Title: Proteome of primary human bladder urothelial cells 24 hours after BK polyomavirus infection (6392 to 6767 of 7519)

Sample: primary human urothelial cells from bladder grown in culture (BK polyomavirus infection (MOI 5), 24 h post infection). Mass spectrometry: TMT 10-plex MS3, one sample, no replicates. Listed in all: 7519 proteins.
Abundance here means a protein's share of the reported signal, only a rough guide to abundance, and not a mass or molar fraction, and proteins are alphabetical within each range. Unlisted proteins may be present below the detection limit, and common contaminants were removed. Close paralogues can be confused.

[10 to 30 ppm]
gene name	accession	protein name
ABCA3	Q99758	Phospholipid-transporting ATPase ABCA3
ACSM3	Q53FZ2	Acyl-coenzyme A synthetase ACSM3, mitochondrial
ACYP2	P14621	Acylphosphatase-2
ADGRE2	M0R0K5	Adhesion G protein-coupled receptor E2
AGPAT4	Q9NRZ5	1-acyl-sn-glycerol-3-phosphate acyltransferase delta
AIF1L	Q9BQI0	Allograft inflammatory factor 1-like
ALAD	P13716	Delta-aminolevulinic acid dehydratase
ALDH3B1	P43353	Aldehyde dehydrogenase family 3 member B1
AMOT	Q4VCS5	Angiomotin
AMOTL2	Q9Y2J4	Angiomotin-like protein 2
ANAPC13	Q9BS18	Anaphase-promoting complex subunit 13
ANKRD26	Q9UPS8	Ankyrin repeat domain-containing protein 26
AP5M1	E7EQ45	AP-5 complex subunit mu-1
ASH1L	Q9NR48	Histone-lysine N-methyltransferase ASH1L
ASTE1	D6RG30	Protein asteroid homolog 1
ATAT1	Q5SQI0	Alpha-tubulin N-acetyltransferase 1
ATP7A	Q04656	Copper-transporting ATPase 1
ATP9B	O43861	Probable phospholipid-transporting ATPase IIB
ATPAF1	I3L448	ATP synthase mitochondrial F1 complex assembly factor 1
ATRIP	Q8WXE1	ATR-interacting protein
ATXN7L3B	Q96GX2	Ataxin-7-like protein 3B
AUH	Q13825	Methylglutaconyl-CoA hydratase, mitochondrial
AZI2	Q9H6S1	5-azacytidine-induced protein 2
BANP	Q8N9N5	Protein BANP
BBS9	Q3SYG4	Protein PTHB1
BCL9	O00512	B-cell CLL/lymphoma 9 protein
BCOR	Q6W2J9	BCL-6 corepressor
BET1L	B8ZZS0	BET1-like protein
BLZF1	Q9H2G9	Golgin-45
BNIP1	Q12981	Vesicle transport protein SEC20
BRWD1	Q9NSI6	Bromodomain and WD repeat-containing protein 1
BTG3	Q14201	Protein BTG3
C14orf119	Q9NWQ9	Uncharacterized protein C14orf119
C8orf82	Q6P1X6	UPF0598 protein C8orf82
CACNA2D1	P54289	Voltage-dependent calcium channel subunit alpha-2/delta-1
CACNB3	P54284	Voltage-dependent L-type calcium channel subunit beta-3
CAV2	P51636	Caveolin-2
CCDC149	Q6ZUS6	Coiled-coil domain-containing protein 149
CCDC174	Q6PII3	Coiled-coil domain-containing protein 174
CCDC8	Q9H0W5	Coiled-coil domain-containing protein 8
CCDC82	Q8N4S0	Coiled-coil domain-containing protein 82
CCDC85C	A6NKD9	Coiled-coil domain-containing protein 85C
CD99	P14209	CD99 antigen
CDC42SE2	Q9NRR3	CDC42 small effector protein 2
CDH13	P55290	Cadherin-13
CDH16	O75309	Cadherin-16
CEBPB	P17676	CCAAT/enhancer-binding protein beta
CELSR1	Q9NYQ6	Cadherin EGF LAG seven-pass G-type receptor 1
CEP120	Q8N960	Centrosomal protein of 120 kDa
CGGBP1	Q9UFW8	CGG triplet repeat-binding protein 1
CHCHD5	Q9BSY4	Coiled-coil-helix-coiled-coil-helix domain-containing protein 5
CHMP6	I3L4A1	Charged multivesicular body protein 6
CNNM2	Q9H8M5	Metal transporter CNNM2
COA4	Q9NYJ1	Cytochrome c oxidase assembly factor 4 homolog, mitochondrial
COP1	Q8NHY2	E3 ubiquitin-protein ligase COP1
COQ9	O75208	Ubiquinone biosynthesis protein COQ9, mitochondrial
CP	P00450	Ceruloplasmin
CPEB4	Q17RY0	Cytoplasmic polyadenylation element-binding protein 4
CPQ	Q9Y646	Carboxypeptidase Q
CROCC2	H7BZ55	Ciliary rootlet coiled-coil protein 2
CTSV	O60911	Cathepsin L2
CTTNBP2	Q8WZ74	Cortactin-binding protein 2
CUEDC1	Q9NWM3	CUE domain-containing protein 1
DAD1	P61803	Dolichyl-diphosphooligosaccharide--protein glycosyltransferase subunit DAD1
DAGLB	Q8NCG7	Diacylglycerol lipase-beta
DDAH2	O95865	Putative hydrolase DDAH2
DEPDC5	O75140	GATOR1 complex protein DEPDC5
DGUOK	Q16854	Deoxyguanosine kinase, mitochondrial
DHX34	Q14147	Probable ATP-dependent RNA helicase DHX34
DIP2C	Q9Y2E4	Disco-interacting protein 2 homolog C
DISP1	Q96F81	Protein dispatched homolog 1
DMAC1	Q96GE9	Distal membrane-arm assembly complex protein 1
DMAC2L	Q99766	ATP synthase subunit s, mitochondrial
DNAL1	Q4LDG9	Dynein axonemal light chain 1
DNAL4	O96015	Dynein axonemal light chain 4
DOPEY1	Q5TA12	Protein dopey-1
DPH2	Q9BQC3	2-(3-amino-3-carboxypropyl)histidine synthase subunit 2
DROSHA	Q9NRR4	Ribonuclease 3
DTX2	Q86UW9	Probable E3 ubiquitin-protein ligase DTX2
DVL3	Q92997	Segment polarity protein dishevelled homolog DVL-3
DYNC2LI1	Q8TCX1	Cytoplasmic dynein 2 light intermediate chain 1
EDRF1	Q3B7T1	Erythroid differentiation-related factor 1
EHF	Q9NZC4	ETS homologous factor
EIF2AK3	Q9NZJ5	Eukaryotic translation initiation factor 2-alpha kinase 3
EIF4EBP2	Q13542	Eukaryotic translation initiation factor 4E-binding protein 2
EMC7	Q9NPA0	Endoplasmic reticulum membrane protein complex subunit 7
ENTPD6	O75354	Ectonucleoside triphosphate diphosphohydrolase 6
EPHA1	P21709	Ephrin type-A receptor 1
ERCC1	P07992	DNA excision repair protein ERCC-1
ETAA1	Q9NY74	Ewing's tumor-associated antigen 1
ETFRF1	Q6IPR1	Electron transfer flavoprotein regulatory factor 1
ETNK1	Q9HBU6	Ethanolamine kinase 1
EVI5L	Q96CN4	EVI5-like protein
EXOSC4	Q9NPD3	Exosome complex component RRP41
F8A1	P23610	40-kDa huntingtin-associated protein
FAAH	O00519	Fatty-acid amide hydrolase 1
FAM117B	Q6P1L5	Protein FAM117B
FAM210B	Q96KR6	Protein FAM210B, mitochondrial
FAM213B	J3KPF5	Prostamide/prostaglandin F synthase
FBXO2	Q9UK22	F-box only protein 2
FBXW2	Q9UKT8	F-box/WD repeat-containing protein 2
FBXW9	Q5XUX1	F-box/WD repeat-containing protein 9
FDX1	P10109	Adrenodoxin, mitochondrial
FKBP1A	P62942	Peptidyl-prolyl cis-trans isomerase FKBP1A
FKBP7	Q9Y680	Peptidyl-prolyl cis-trans isomerase FKBP7
FN3K	Q9H479	Fructosamine-3-kinase
FOXJ2	Q9P0K8	Forkhead box protein J2
FUT8	Q9BYC5	Alpha-(1,6)-fucosyltransferase
GABPB1	Q06547	GA-binding protein subunit beta-1
GFAP	P14136	Glial fibrillary acidic protein
GGACT	Q9BVM4	Gamma-glutamylaminecyclotransferase
GJB6	O95452	Gap junction beta-6 protein
GKAP1	Q5VSY0	G kinase-anchoring protein 1
GLIPR1	P48060	Glioma pathogenesis-related protein 1
GMNN	O75496	Geminin
GPBP1L1	Q9HC44	Vasculin-like protein 1
GPC4	O75487	Glypican-4
GPN2	Q9H9Y4	GPN-loop GTPase 2
GPR108	Q9NPR9	Protein GPR108
GSDMC	Q9BYG8	Gasdermin-C
GSTM5	Q5T8R1	Glutathione S-transferase Mu 5
GTSE1	Q9NYZ3	G2 and S phase-expressed protein 1
GULP1	Q9UBP9	PTB domain-containing engulfment adapter protein 1
H1-4	P10412	Histone H1.4
H2AC21	Q8IUE6	Histone H2A type 2-B
H3-3A	P84243	Histone H3.3
HDHD3	Q9BSH5	Haloacid dehalogenase-like hydrolase domain-containing protein 3
HEMK2	Q9Y5N5	Methyltransferase HEMK2
HMG20A	Q9NP66	High mobility group protein 20A
HMGXB4	Q9UGU5	HMG domain-containing protein 4
HPCAL1	P37235	Hippocalcin-like protein 1
HPSE	Q9Y251	Heparanase
HTRA2	O43464	Serine protease HTRA2, mitochondrial
IFIT2	P09913	Interferon-induced protein with tetratricopeptide repeats 2
IGSF1	Q8N6C5	Immunoglobulin superfamily member 1
IL4R	P24394	Interleukin-4 receptor subunit alpha
INAVA	Q3KP66	Innate immunity activator protein
ING3	Q9NXR8	Inhibitor of growth protein 3
INSR	P06213	Insulin receptor
IQCB1	Q15051	IQ calmodulin-binding motif-containing protein 1
IRF9	Q00978	Interferon regulatory factor 9
ITGA1	P56199	Integrin alpha-1
ITPRIP	Q8IWB1	Inositol 1,4,5-trisphosphate receptor-interacting protein
KANSL1	Q7Z3B3	KAT8 regulatory NSL complex subunit 1
KATNIP	O60303	Katanin-interacting protein
KCNMA1	Q12791	Calcium-activated potassium channel subunit alpha-1
KCTD2	Q14681	BTB/POZ domain-containing protein KCTD2
KIAA0513	O60268	Uncharacterized protein KIAA0513
KIAA0586	Q9BVV6	Protein TALPID3
KIAA2013	Q8IYS2	Uncharacterized protein KIAA2013
KLF3	P57682	Krueppel-like factor 3
KLHL20	Q9Y2M5	Kelch-like protein 20
KPTN	Q9Y664	KICSTOR complex protein kaptin
LMAN2L	Q9H0V9	VIP36-like protein
LUM	P51884	Lumican
LXN	Q9BS40	Latexin
MAD2L1	Q13257	Mitotic spindle assembly checkpoint protein MAD2A
MAGI1	Q96QZ7	Membrane-associated guanylate kinase, WW and PDZ domain-containing protein 1
MAN2B2	Q9Y2E5	Epididymis-specific alpha-mannosidase
MAP3K3	Q99759	Mitogen-activated protein kinase kinase kinase 3
MAPK12	P53778	Mitogen-activated protein kinase 12
MARCHF5	Q9NX47	E3 ubiquitin-protein ligase MARCHF5
MAST2	Q6P0Q8	Microtubule-associated serine/threonine-protein kinase 2
MBNL2	Q5VZF2	Muscleblind-like protein 2
MBOAT2	Q6ZWT7	Membrane-bound glycerophospholipid O-acyltransferase 2
MCM10	Q7L590	Protein MCM10 homolog
MCRIP1	I3L4Q0	Mapk-regulated corepressor-interacting protein 1
MFHAS1	Q9Y4C4	Malignant fibrous histiocytoma-amplified sequence 1
MID2	Q9UJV3	Probable E3 ubiquitin-protein ligase MID2
MIGA2	Q7L4E1	Mitoguardin 2
MIS18A	Q9NYP9	Protein Mis18-alpha
MIS18BP1	Q6P0N0	Mis18-binding protein 1
MITF	O75030	Microphthalmia-associated transcription factor
MKRN1	Q9UHC7	E3 ubiquitin-protein ligase makorin-1
MLLT11	Q13015	Protein AF1q
MMP15	P51511	Matrix metalloproteinase-15
MOB2	Q70IA6	MOB kinase activator 2
MON1B	Q7L1V2	Vacuolar fusion protein MON1 homolog B
MREG	Q8N565	Melanoregulin
MRPL18	Q9H0U6	Large ribosomal subunit protein uL18m
MRPL30	Q8TCC3	Large ribosomal subunit protein uL30m
MRPL43	Q8N983	Large ribosomal subunit protein mL43
MRPL51	Q4U2R6	Large ribosomal subunit protein mL51
MRPS14	O60783	Small ribosomal subunit protein uS14m
MRPS33	Q9Y291	Small ribosomal subunit protein mS33
MT1L	Q93083	Metallothionein-1L
MTFR1	Q15390	Mitochondrial fission regulator 1
MYC	P01106	Myc proto-oncogene protein
MYO5C	Q9NQX4	Unconventional myosin-Vc
NANP	Q8TBE9	N-acylneuraminate-9-phosphatase
NAPB	Q9H115	Beta-soluble NSF attachment protein
NBEA	Q8NFP9	Neurobeachin
NDUFAF8	A1L188	NADH dehydrogenase [ubiquinone] 1 alpha subcomplex assembly factor 8
NECTIN3	Q9NQS3	Nectin-3
NEK8	Q86SG6	Serine/threonine-protein kinase Nek8
NES	P48681	Nestin
NEURL4	Q96JN8	Neuralized-like protein 4
NGRN	Q9NPE2	Neugrin
NPEPL1	Q8NDH3	Probable aminopeptidase NPEPL1
NPHP3	Q7Z494	Nephrocystin-3
NPRL2	Q8WTW4	GATOR1 complex protein NPRL2
NR2C1	P13056	Nuclear receptor subfamily 2 group C member 1
NR2C2AP	Q86WQ0	Nuclear receptor 2C2-associated protein
NR2F2	P24468	COUP transcription factor 2
NUDT8	Q8WV74	Mitochondrial coenzyme A diphosphatase NUDT8
NYNRIN	Q9P2P1	Protein NYNRIN
OGFRL1	Q5TC84	Opioid growth factor receptor-like protein 1
OPHN1	O60890	Oligophrenin-1
OXNAD1	C9JLB7	Oxidoreductase NAD-binding domain-containing protein 1
PAPLN	O95428	Papilin
PBX3	Q5JS98	Pre-B-cell leukemia transcription factor 3
PCGF2	P35227	Polycomb group RING finger protein 2
PCIF1	Q9H4Z3	mRNA (2'-O-methyladenosine-N(6)-)-methyltransferase
PCNX1	Q96RV3	Pecanex-like protein 1
PCNX3	Q9H6A9	Pecanex-like protein 3
PDE8A	O60658	High affinity cAMP-specific and IBMX-insensitive 3',5'-cyclic phosphodiesterase 8A
PDGFC	Q9NRA1	Platelet-derived growth factor C
PET117	Q6UWS5	Protein PET117 homolog, mitochondrial
PEX6	Q13608	Peroxisomal ATPase PEX6
PGAP1	Q75T13	GPI inositol-deacylase
PHF1	O43189	PHD finger protein 1
PHF20L1	A8MW92	PHD finger protein 20-like protein 1
PHF23	Q9BUL5	PHD finger protein 23
PHYH	O14832	Phytanoyl-CoA dioxygenase, peroxisomal
PLA2G4E	Q3MJ16	Cytosolic phospholipase A2 epsilon
PLEKHA3	Q9HB20	Pleckstrin homology domain-containing family A member 3
PMS2CL	Q68D20	Protein PMS2CL
PNKD	Q8N490	Probable thioesterase PNKD
POGK	Q9P215	Pogo transposable element with KRAB domain
POT1	Q9NUX5	Protection of telomeres protein 1
PPP1R35	Q8TAP8	Protein phosphatase 1 regulatory subunit 35
PRPF40B	F8VU11	Pre-mRNA-processing factor 40 homolog B
PSEN2	B1AP22	Presenilin-2
PSMG3	Q9BT73	Proteasome assembly chaperone 3
PSTK	H7BYY4	L-seryl-tRNA(Sec) kinase
PTGS2	P35354	Prostaglandin G/H synthase 2
PTP4A1	Q93096	Protein tyrosine phosphatase type IVA 1
PTPRU	Q92729	Receptor-type tyrosine-protein phosphatase U
R3HDM4	Q96D70	R3H domain-containing protein 4
RAB11FIP2	Q7L804	Rab11 family-interacting protein 2
RAB29	O14966	Ras-related protein Rab-7L1
RAB34	P0DI83	Ras-related protein Rab-34, isoform NARR
RAD17	O75943	Cell cycle checkpoint protein RAD17
RAPGEF1	Q13905	Rap guanine nucleotide exchange factor 1
RASSF5	Q8WWW0	Ras association domain-containing protein 5
RBBP9	O75884	Serine hydrolase RBBP9
RBL1	P28749	Retinoblastoma-like protein 1
RDH10	Q8IZV5	Retinol dehydrogenase 10
REEP6	Q96HR9	Receptor expression-enhancing protein 6
RFFL	Q8WZ73	E3 ubiquitin-protein ligase rififylin
RGS19	P49795	Regulator of G-protein signaling 19
RIPK3	Q9Y572	Receptor-interacting serine/threonine-protein kinase 3
RLIM	Q9NVW2	E3 ubiquitin-protein ligase RLIM
RNF145	Q96MT1	RING finger protein 145
RNF181	Q9P0P0	E3 ubiquitin-protein ligase RNF181
RNF7	Q9UBF6	RING-box protein 2
RP9	Q8TA86	Retinitis pigmentosa 9 protein
RPAP2	Q8IXW5	Putative RNA polymerase II subunit B1 CTD phosphatase RPAP2
RUNDC1	Q96C34	RUN domain-containing protein 1
RWDD3	Q9Y3V2	RWD domain-containing protein 3
SAYSD1	Q9NPB0	SAYSvFN domain-containing protein 1
SCAI	Q8N9R8	Protein SCAI
SCG2	P13521	Secretogranin-2
SDR39U1	Q9NRG7	Epimerase family protein SDR39U1
SGF29	Q96ES7	SAGA-associated factor 29
SHROOM4	Q9ULL8	Protein Shroom4
SIRT6	Q8N6T7	NAD-dependent protein deacylase sirtuin-6
SLC14A1	Q13336	Urea transporter 1
SLC1A3	P43003	Excitatory amino acid transporter 1
SLC25A16	P16260	Solute carrier family 25 member 16
SLC25A30	Q5SVS4	Kidney mitochondrial carrier protein 1
SLC26A6	Q9BXS9	Solute carrier family 26 member 6
SLC27A2	O14975	Long-chain fatty acid transport protein 2
SLC30A6	Q6NXT4	Zinc transporter 6
SLC31A1	O15431	High affinity copper uptake protein 1
SLC36A1	Q7Z2H8	Proton-coupled amino acid transporter 1
SLC44A1	Q8WWI5	Choline transporter-like protein 1
SLC4A4	Q9Y6R1	Electrogenic sodium bicarbonate cotransporter 1
SLC5A6	Q9Y289	Sodium-dependent multivitamin transporter
SLC7A6OS	Q96CW6	Probable RNA polymerase II nuclear localization protein SLC7A6OS
SLITRK6	Q9H5Y7	SLIT and NTRK-like protein 6
SMG9	Q9H0W8	Nonsense-mediated mRNA decay factor SMG9
SMURF2	Q9HAU4	E3 ubiquitin-protein ligase SMURF2
SNRPD1	P62314	Small nuclear ribonucleoprotein Sm D1
SP1	P08047	Transcription factor Sp1
SPA17	Q15506	Sperm surface protein Sp17
SPAG5	Q96R06	Sperm-associated antigen 5
SPATA2	Q9UM82	Spermatogenesis-associated protein 2
SPEG	Q15772	Striated muscle preferentially expressed protein kinase
SPOUT1	Q5T280	28S rRNA (uridine-N(3))-methyltransferase
SPTLC3	Q9NUV7	Serine palmitoyltransferase 3
STARD9	Q9P2P6	StAR-related lipid transfer protein 9
STRIP2	Q9ULQ0	Striatin-interacting protein 2
SUCO	Q9UBS9	SUN domain-containing ossification factor
SUDS3	Q9H7L9	Sin3 histone deacetylase corepressor complex component SDS3
SULT2B1	O00204	Sulfotransferase 2B1
SUOX	P51687	Sulfite oxidase, mitochondrial
SURF4	O15260	Surfeit locus protein 4
SUV39H1	O43463	Histone-lysine N-methyltransferase SUV39H1
SYTL2	Q9HCH5	Synaptotagmin-like protein 2
TAB3	Q8N5C8	TGF-beta-activated kinase 1 and MAP3K7-binding protein 3
TAF8	Q7Z7C8	Transcription initiation factor TFIID subunit 8
TAPBPL	Q9BX59	Tapasin-related protein
TARBP2	Q15633	RISC-loading complex subunit TARBP2
TARS3	A2RTX5	Threonine--tRNA ligase 2, cytoplasmic
TBX3	O15119	T-box transcription factor TBX3
TFB1M	Q8WVM0	Dimethyladenosine transferase 1, mitochondrial
TFDP1	Q14186	Transcription factor Dp-1
THAP11	Q96EK4	THAP domain-containing protein 11
TIMM8B	G3XAN8	Mitochondrial import inner membrane translocase subunit Tim8 B
TLE5	Q08117	TLE family member 5
TMCO6	Q96DC7	Transmembrane and coiled-coil domain-containing protein 6
TMEM135	Q86UB9	Transmembrane protein 135
TMEM192	Q8IY95	Transmembrane protein 192
TMEM205	Q6UW68	Transmembrane protein 205
TMEM238	C9JI98	Transmembrane protein 238
TMEM51	Q9NW97	Transmembrane protein 51
TMPRSS11E	Q9UL52	Transmembrane protease serine 11E
TMTC4	Q5T4D3	Protein O-mannosyl-transferase TMTC4
TMX4	Q9H1E5	Thioredoxin-related transmembrane protein 4
TNKS	O95271	Poly [ADP-ribose] polymerase tankyrase-1
TOB2	Q14106	Protein Tob2
TPRG1L	Q5T0D9	Tumor protein p63-regulated gene 1-like protein
TRAPPC1	Q9Y5R8	Trafficking protein particle complex subunit 1
TRIAP1	O43715	TP53-regulated inhibitor of apoptosis 1
TRIM13	O60858	E3 ubiquitin-protein ligase TRIM13
TRIM37	O94972	E3 ubiquitin-protein ligase TRIM37
TRIM44	Q96DX7	Tripartite motif-containing protein 44
TRMT11	Q7Z4G4	tRNA (guanine(10)-N(2))-methyltransferase TRMT11
TRMT61A	Q96FX7	tRNA (adenine(58)-N(1))-methyltransferase catalytic subunit TRMT61A
TSPAN3	O60637	Tetraspanin-3
TSPAN6	O43657	Tetraspanin-6
TSR3	Q9UJK0	18S rRNA aminocarboxypropyltransferase
TTC13	Q8NBP0	Tetratricopeptide repeat protein 13
TTC28	Q96AY4	Tetratricopeptide repeat protein 28
TTC31	Q49AM3	Tetratricopeptide repeat protein 31
TTC39A	Q5SRH9	Tetratricopeptide repeat protein 39A
TTC5	Q8N0Z6	Tetratricopeptide repeat protein 5
TTC9	Q92623	Tetratricopeptide repeat protein 9A
TTYH3	Q9C0H2	Protein tweety homolog 3
TYSND1	Q2T9J0	Peroxisomal leader peptide-processing protease
UBE2A	P49459	Ubiquitin-conjugating enzyme E2 A
UBE2D4	Q9Y2X8	Ubiquitin-conjugating enzyme E2 D4
UBE2R2	Q712K3	Ubiquitin-conjugating enzyme E2 R2
UBE2T	Q9NPD8	Ubiquitin-conjugating enzyme E2 T
UBOX5	O94941	RING finger protein 37
UCK2	Q9BZX2	Uridine-cytidine kinase 2
UGT2A3	Q6UWM9	UDP-glucuronosyltransferase 2A3
UNC119	Q13432	Protein unc-119 homolog A
UNC119B	A6NIH7	Protein unc-119 homolog B
UNC5B	Q8IZJ1	Netrin receptor UNC5B
USP54	Q70EL1	Ubiquitin carboxyl-terminal hydrolase 54
UXT	Q9UBK9	Protein UXT
VEGFA	P15692	Vascular endothelial growth factor A, long form
VPS72	Q15906	Vacuolar protein sorting-associated protein 72 homolog
WDR62	O43379	WD repeat-containing protein 62
WDR76	Q9H967	WD repeat-containing protein 76
WDR83	Q9BRX9	WD repeat domain-containing protein 83
WEE1	P30291	Wee1-like protein kinase
WNT7B	A8K0G1	Protein Wnt-7b
WWC3	Q9ULE0	Protein WWC3
WWP1	Q9H0M0	NEDD4-like E3 ubiquitin-protein ligase WWP1
XPO6	Q96QU8	Exportin-6
ZC3H8	Q8N5P1	Zinc finger CCCH domain-containing protein 8
ZCCHC7	Q8N3Z6	Zinc finger CCHC domain-containing protein 7
ZFAND2B	Q8WV99	AN1-type zinc finger protein 2B
ZFYVE21	Q9BQ24	Zinc finger FYVE domain-containing protein 21
ZNF131	P52739	Zinc finger protein 131
ZNF407	Q9C0G0	Zinc finger protein 407
ZNF414	Q96IQ9	Zinc finger protein 414
ZNF593	O00488	Zinc finger protein 593
ZNF608	Q9ULD9	Zinc finger protein 608
ZNF618	Q5T7W0	Zinc finger protein 618
ZNF668	Q96K58	Zinc finger protein 668
ZNF773	Q6PK81	Zinc finger protein 773
ZSCAN18	Q8TBC5	Zinc finger and SCAN domain-containing protein 18